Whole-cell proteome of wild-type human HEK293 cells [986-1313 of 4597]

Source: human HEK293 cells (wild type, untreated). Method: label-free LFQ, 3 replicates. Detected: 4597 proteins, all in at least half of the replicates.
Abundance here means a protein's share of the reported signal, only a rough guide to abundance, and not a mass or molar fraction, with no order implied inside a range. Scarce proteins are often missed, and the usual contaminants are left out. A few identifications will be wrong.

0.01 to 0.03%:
AAAS Aladin
AASDHPPT L-aminoadipate-semialdehyde dehydrogenase-phosphopantetheinyl transferase
ABRACL Costars family protein ABRACL
ACACA Acetyl-CoA carboxylase 1
ACADM Medium-chain specific acyl-CoA dehydrogenase, mitochondrial
ACSL3 Fatty acid CoA ligase Acsl3
ACTL6A Actin-like protein 6A
ADD1 Alpha-adducin
AFG3L2 Mitochondrial inner membrane m-AAA protease component AFG3L2
AGPS Alkyldihydroxyacetonephosphate synthase, peroxisomal
AHCYL1 S-adenosylhomocysteine hydrolase-like protein 1
AIMP2 Aminoacyl tRNA synthase complex-interacting multifunctional protein 2
AIP AH receptor-interacting protein
ALDH1A2 Retinal dehydrogenase 2
ALDH1B1 Aldehyde dehydrogenase X, mitochondrial
AP2A2 AP-2 complex subunit alpha-2
AP2B1 AP-2 complex subunit beta
AP3D1 AP-3 complex subunit delta-1
APMAP Adipocyte plasma membrane-associated protein
AQR RNA helicase aquarius
ARL3 ADP-ribosylation factor-like protein 3
ARPC1A Actin-related protein 2/3 complex subunit 1A
ARPC4 Actin-related protein 2/3 complex subunit 4
ATP5ME ATP synthase F(0) complex subunit e, mitochondrial
ATP5MG ATP synthase F(0) complex subunit g, mitochondrial
ATP5PB ATP synthase peripheral stalk subunit b, mitochondrial
ATP5PF ATP synthase peripheral stalk subunit F6, mitochondrial
ATP6V0A1 V-type proton ATPase 116 kDa subunit a 1
ATP6V1E1 V-type proton ATPase subunit E 1
BAZ1B Tyrosine-protein kinase BAZ1B
BMS1 Ribosome biogenesis protein BMS1 homolog
BPNT1 3'(2'),5'-bisphosphate nucleotidase 1
BTF3L4 Transcription factor BTF3 homolog 4
BZW1 eIF5-mimic protein 2
CAPNS1 Calpain small subunit 1
CAPZA2 F-actin-capping protein subunit alpha-2
CARM1 Histone-arginine methyltransferase CARM1
CARS1 Cysteine--tRNA ligase, cytoplasmic
CASK Peripheral plasma membrane protein CASK
CBX5 Chromobox protein homolog 5
CCAR1 Cell division cycle and apoptosis regulator protein 1
CD2AP CD2-associated protein
CDK2 Cyclin-dependent kinase 2
CEBPZ CCAAT/enhancer-binding protein zeta
CFL2 Cofilin-2
CIAPIN1 Anamorsin
CLPX ATP-dependent clpX-like chaperone, mitochondrial
CMBL Carboxymethylenebutenolidase homolog
CNP 2',3'-cyclic-nucleotide 3'-phosphodiesterase
COMT Catechol O-methyltransferase
COPG2 Coatomer subunit gamma-2
COPS3 COP9 signalosome complex subunit 3
COX6C Cytochrome c oxidase subunit 6C
CPOX Oxygen-dependent coproporphyrinogen-III oxidase, mitochondrial
CPSF2 Cleavage and polyadenylation specificity factor subunit 2
CPSF6 Cleavage and polyadenylation specificity factor subunit 6
CRABP2 Cellular retinoic acid-binding protein 2
CSNK2A2 Casein kinase II subunit alpha'
CSNK2B Casein kinase II subunit beta
CSTB Cystatin-B
CTNNB1 Catenin beta-1
CTSD Cathepsin D
CTTN Src substrate cortactin
CUL1 Cullin-1
CUL2 Cullin-2
CYC1 Cytochrome c1, heme protein, mitochondrial
CYFIP1 Cytoplasmic FMR1-interacting protein 1
DCXR L-xylulose reductase
DDAH1 N(G),N(G)-dimethylarginine dimethylaminohydrolase 1
DDX24 ATP-dependent RNA helicase DDX24
DDX47 Probable ATP-dependent RNA helicase DDX47
DDX56 Probable ATP-dependent RNA helicase DDX56
DNAJA2 DnaJ homolog subfamily A member 2
DNAJB1 DnaJ homolog subfamily B member 1
DNAJC8 DnaJ homolog subfamily C member 8
DPYSL5 Dihydropyrimidinase-related protein 5
EDC3 Enhancer of mRNA-decapping protein 3
EEA1 Early endosome antigen 1
EIF2AK2 Interferon-induced, double-stranded RNA-activated protein kinase
ELP1 Elongator complex protein 1
ENSA Alpha-endosulfine
EPHX1 Epoxide hydrolase 1
EXOSC10 Exosome complex component 10
EXOSC2 Exosome complex component RRP4
FAF2 FAS-associated factor 2
FAM50A Protein FAM50A
FAM98B Protein FAM98B
FANCI Fanconi anemia group I protein
FXR2 RNA-binding protein FXR2
GAPVD1 GTPase-activating protein and VPS9 domain-containing protein 1
GET3 ATPase GET3
GNAI3 Guanine nucleotide-binding protein G(i) subunit alpha-3
GNL2 Nucleolar GTP-binding protein 2
GNPDA1 Glucosamine-6-phosphate deaminase 1
GYS1 Glycogen [starch] synthase, muscle
H1-10 Histone H1.10
HADH Hydroxyacyl-coenzyme A dehydrogenase, mitochondrial
HEXB Beta-hexosaminidase subunit beta
HMGA1 High mobility group protein HMG-I/HMG-Y
HSD17B12 Very-long-chain 3-oxoacyl-CoA reductase
HSPA14 Heat shock 70 kDa protein 14
HYPK Huntingtin-interacting protein K
ISOC1 Isochorismatase domain-containing protein 1
ISYNA1 Inositol-3-phosphate synthase 1
ITGB1 Integrin beta-1
ITPA Inosine triphosphate pyrophosphatase
JPT1 Jupiter microtubule associated homolog 1
KDM1A Lysine-specific histone demethylase 1A
KLC1 Kinesin light chain 1
KPNA3 Importin subunit alpha-4
KPNA4 Importin subunit alpha-3
KTN1 Kinectin
LETM1 Mitochondrial proton/calcium exchanger protein
LIG3 DNA ligase 3
LIMA1 LIM domain and actin-binding protein 1
LRRC40 Leucine-rich repeat-containing protein 40
LSM14A Protein LSM14 homolog A
LSM2 U6 snRNA-associated Sm-like protein LSm2
LUC7L3 Luc7-like protein 3
MANF Mesencephalic astrocyte-derived neurotrophic factor
METAP1 Methionine aminopeptidase 1
MMS19 MMS19 nucleotide excision repair protein homolog
MOV10 Helicase MOV-10
MRE11 Double-strand break repair protein MRE11
MRPS22 Small ribosomal subunit protein mS22
MTA2 Metastasis-associated protein MTA2
MTAP S-methyl-5'-thioadenosine phosphorylase
MTHFD2 Bifunctional methylenetetrahydrofolate dehydrogenase/cyclohydrolase, mitochondrial
MYDGF Myeloid-derived growth factor
MYG1 MYG1 exonuclease
MYO1B Unconventional myosin-Ib
MYO1D Unconventional myosin-Id
NAA25 N-alpha-acetyltransferase 25, NatB auxiliary subunit
NAE1 NEDD8-activating enzyme E1 regulatory subunit
NAP1L4 Nucleosome assembly protein 1-like 4
NAPA Alpha-soluble NSF attachment protein
NCAPG Condensin complex subunit 3
NCAPH Condensin complex subunit 2
NCBP1 Nuclear cap-binding protein subunit 1
NCKAP1 Nck-associated protein 1
NDC1 Nucleoporin NDC1
NDUFA8 NADH dehydrogenase [ubiquinone] 1 alpha subcomplex subunit 8
NEDD8 Ubiquitin-like protein NEDD8
NIFK MKI67 FHA domain-interacting nucleolar phosphoprotein
NIP7 60S ribosome subunit biogenesis protein NIP7 homolog
NKRF NF-kappa-B-repressing factor
NMT1 Glycylpeptide N-tetradecanoyltransferase 1
NOC4L Nucleolar complex protein 4 homolog
NPM3 Nucleoplasmin-3
NRDC Nardilysin
NUP153 Nuclear pore complex protein Nup153
NUP210 Nuclear pore membrane glycoprotein 210
NUP98 Nuclear pore complex protein Nup98-Nup96
OGA Protein O-GlcNAcase
OGDH 2-oxoglutarate dehydrogenase complex component E1
OGFOD1 Prolyl 3-hydroxylase OGFOD1
OGT UDP-N-acetylglucosamine--peptide N-acetylglucosaminyltransferase 110 kDa subunit
OPA1 Dynamin-like GTPase OPA1, mitochondrial
OXCT1 Succinyl-CoA:3-ketoacid coenzyme A transferase 1, mitochondrial
PABPN1 Polyadenylate-binding protein 2
PAIP1 Polyadenylate-binding protein-interacting protein 1
PAK4 Serine/threonine-protein kinase PAK 4
PDAP1 28 kDa heat- and acid-stable phosphoprotein
PDCD6 Programmed cell death protein 6
PDLIM5 PDZ and LIM domain protein 5
PDS5A Sister chromatid cohesion protein PDS5 homolog A
PEG10 Retrotransposon-derived protein PEG10
PFDN1 Prefoldin subunit 1
PFDN6 Prefoldin subunit 6
PGLS 6-phosphogluconolactonase
PGM3 Phosphoacetylglucosamine mutase
PHF6 PHD finger protein 6
PLD3 5'-3' exonuclease PLD3
PLOD1 Procollagen-lysine,2-oxoglutarate 5-dioxygenase 1
PNN Pinin
PNPT1 Polyribonucleotide nucleotidyltransferase 1, mitochondrial
POLDIP2 Polymerase delta-interacting protein 2
POLR2A DNA-directed RNA polymerase II subunit RPB1
PPP2R5D Serine/threonine-protein phosphatase 2A 56 kDa regulatory subunit delta isoform
PRDX5 Peroxiredoxin-5, mitochondrial
PRPF31 U4/U6 small nuclear ribonucleoprotein Prp31
PRPF4 U4/U6 small nuclear ribonucleoprotein Prp4
PRPF40A Pre-mRNA-processing factor 40 homolog A
PRPF6 Pre-mRNA-processing factor 6
PRPSAP2 Phosphoribosyl pyrophosphate synthase-associated protein 2
PRRC2A Protein PRRC2A
PRRC2C Protein PRRC2C
PSMD4 26S proteasome non-ATPase regulatory subunit 4
PSPC1 Paraspeckle component 1
PTCD3 Small ribosomal subunit protein mS39
PTPN11 Tyrosine-protein phosphatase non-receptor type 11
PUM3 Pumilio homolog 3
PUS7 Pseudouridylate synthase 7 homolog
PWP1 Periodic tryptophan protein 1 homolog
PWP2 Periodic tryptophan protein 2 homolog
PYGB Glycogen phosphorylase, brain form
RAB14 Ras-related protein Rab-14
RAB2A Ras-related protein Rab-2A
RAB5C Ras-related protein Rab-5C
RALY RNA-binding protein Raly
RAVER1 Ribonucleoprotein PTB-binding 1
RBM28 RNA-binding protein 28
RBM4 RNA-binding protein 4
RCN2 Reticulocalbin-2
RDX Radixin
RFC2 Replication factor C subunit 2
RNPS1 RNA-binding protein with serine-rich domain 1
RPF2 Ribosome production factor 2 homolog
RPL36AL/RPL36A Ribosomal protein eL42-like
RPL37A Large ribosomal subunit protein eL43
RRM2 Ribonucleoside-diphosphate reductase subunit M2
RRP1 Ribosomal RNA processing protein 1 homolog A
S100A11 Protein S100-A11
SAMHD1 Deoxynucleoside triphosphate triphosphohydrolase SAMHD1
SAR1A Small COPII coat GTPase SAR1A
SARS2 Serine--tRNA ligase, mitochondrial
SART3 Spliceosome associated factor 3, U4/U6 recycling protein
SCP2 Sterol carrier protein 2
SDF4 45 kDa calcium-binding protein
SEC22B Vesicle-trafficking protein SEC22b
SEC23B Protein transport protein Sec23B
SEC24C Protein transport protein Sec24C
SEC63 Translocation protein SEC63 homolog
SERPINB6 Serpin B6
SF1 Splicing factor 1
SF3B5 Splicing factor 3B subunit 5
SKIC3 Superkiller complex protein 3
SLK STE20-like serine/threonine-protein kinase
SMARCA4 SWI/SNF-related matrix-associated actin-dependent regulator of chromatin subfamily A member 4
SMARCC1 SWI/SNF complex subunit SMARCC1
SMCHD1 Structural maintenance of chromosomes flexible hinge domain-containing protein 1
SNRPC U1 small nuclear ribonucleoprotein C
SNW1 SNW domain-containing protein 1
SNX2 Sorting nexin-2
SNX3 Sorting nexin-3
SNX6 Sorting nexin-6
SON Protein SON
SRI Sorcin
SRPRB Signal recognition particle receptor subunit beta
SRSF11 Serine/arginine-rich splicing factor 11
SRSF5 Serine/arginine-rich splicing factor 5
SSR4 Translocon-associated protein subunit delta
SUCLA2 Succinate--CoA ligase [ADP-forming] subunit beta, mitochondrial
SUGT1 Protein SGT1 homolog
SUMO1 Small ubiquitin-related modifier 1
TACO1 Translational activator of cytochrome c oxidase 1
TAF15 TATA-binding protein-associated factor 2N
TBCB Tubulin-folding cofactor B
TBL3 Transducin beta-like protein 3
TBRG4 FAST kinase domain-containing protein 4
THOC2 THO complex subunit 2
TIAL1 Nucleolysin TIAR
TIPRL TIP41-like protein
TM9SF3 Transmembrane 9 superfamily member 3
TMED10 Transmembrane emp24 domain-containing protein 10
TOMM70 Mitochondrial import receptor subunit TOM70
TPD52L2 Tumor protein D54
TRMT10C tRNA methyltransferase 10 homolog C
TSFM Elongation factor Ts, mitochondrial
TSN Translin
TTC1 Tetratricopeptide repeat protein 1
TWF2 Twinfilin-2
TXLNA Alpha-taxilin
TXNDC12 Thioredoxin domain-containing protein 12
TXNL1 Thioredoxin-like protein 1
UAP1 UDP-N-acetylhexosamine pyrophosphorylase
UBA6 Ubiquitin-like modifier-activating enzyme 6
UBE2D2 Ubiquitin-conjugating enzyme E2 D2
UBE2K Ubiquitin-conjugating enzyme E2 K
UBQLN1 Ubiquilin-1
UBTF Nucleolar transcription factor 1
UCHL3 Ubiquitin carboxyl-terminal hydrolase isozyme L3
UCHL5 Ubiquitin carboxyl-terminal hydrolase isozyme L5
UCK2 Uridine-cytidine kinase 2
UFC1 Ubiquitin-fold modifier-conjugating enzyme 1
UGGT1 UDP-glucose:glycoprotein glucosyltransferase 1
UHRF1 E3 ubiquitin-protein ligase UHRF1
UMPS Uridine 5'-monophosphate synthase
UQCRFS1/UQCRFS1P1 Cytochrome b-c1 complex subunit Rieske, mitochondrial
UQCRH Cytochrome b-c1 complex subunit 6, mitochondrial
USO1 General vesicular transport factor p115
USP11 Ubiquitin carboxyl-terminal hydrolase 11
UTP14A U3 small nucleolar RNA-associated protein 14 homolog A
UTP20 Small subunit processome component 20 homolog
VAPA Vesicle-associated membrane protein-associated protein A
VAT1 Synaptic vesicle membrane protein VAT-1 homolog
VPS16 Vacuolar protein sorting-associated protein 16 homolog
VPS29 Vacuolar protein sorting-associated protein 29
WDR12 Ribosome biogenesis protein WDR12
WDR18 WD repeat-containing protein 18
WDR3 WD repeat-containing protein 3
WDR36 WD repeat-containing protein 36
WDR43 WD repeat-containing protein 43
XPNPEP1 Xaa-Pro aminopeptidase 1
YARS2 Tyrosine--tRNA ligase, mitochondrial
YBX3 Y-box-binding protein 3
YTHDC2 3'-5' RNA helicase YTHDC2
YTHDF2 YTH domain-containing family protein 2
ZC3HAV1 Zinc finger CCCH-type antiviral protein 1
ZMPSTE24 CAAX prenyl protease 1 homolog
ZNF207 BUB3-interacting and GLEBS motif-containing protein ZNF207
ZNF326 DBIRD complex subunit ZNF326

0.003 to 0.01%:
AASS Alpha-aminoadipic semialdehyde synthase, mitochondrial
ACOT1 Acyl-coenzyme A thioesterase 1
ANKHD1 Ankyrin repeat and KH domain-containing protein 1
CLINT1 Clathrin interactor 1
CNBP CCHC-type zinc finger nucleic acid binding protein
CPNE1 Copine-1
DLST Dihydrolipoyllysine-residue succinyltransferase component of 2-oxoglutarate dehydrogenase complex, mitochondrial
ERLIN2 Erlin-2
FKBP5 Peptidyl-prolyl cis-trans isomerase FKBP5
GEMIN4 Gem-associated protein 4
GFM1 Elongation factor G, mitochondrial
GSTM3 Glutathione S-transferase Mu 3
HK2 Hexokinase-2
MAP2K2 Dual specificity mitogen-activated protein kinase kinase 2
MRPS7 Small ribosomal subunit protein uS7m
NOL6 Nucleolar protein 6
NSDHL Sterol-4-alpha-carboxylate 3-dehydrogenase, decarboxylating
NXF1 Nuclear RNA export factor 1
PBK Lymphokine-activated killer T-cell-originated protein kinase
PSAP Prosaposin
PSME2 Proteasome activator complex subunit 2
SAMM50 Sorting and assembly machinery component 50 homolog
SNRPG/SNRPGP15 Small nuclear ribonucleoprotein G
STT3A Dolichyl-diphosphooligosaccharide--protein glycosyltransferase subunit STT3A
TMX1 Thioredoxin-related transmembrane protein 1
TXNRD1 Thioredoxin reductase 1, cytoplasmic